**LRRFIP2 – Leucine-rich repeat flightless-interacting protein 2, Bos taurus**

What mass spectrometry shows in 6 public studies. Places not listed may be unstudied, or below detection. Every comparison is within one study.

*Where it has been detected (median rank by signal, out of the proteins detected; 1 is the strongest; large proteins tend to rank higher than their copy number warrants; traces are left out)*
  granulosa cells; no. 1200 of 4100 (1 study)
  testis; no. 1300 of 4400 (1 study)
  endometrial epithelial cells; no. 870 of 1700 (1 study)
  4-6 cell embryo; no. 930 of 1600 (1 study)
  MDBK cells (Bos taurus with Caprine alphaherpesvirus 1); no. 1600 of 3100 (1 study)
  blastocyst; no. 1300 of 2000 (1 study)
  MDBK cells; no. 1700 of 3100 (1 study)
  myoblasts; no. 2900 of 4800 (1 study)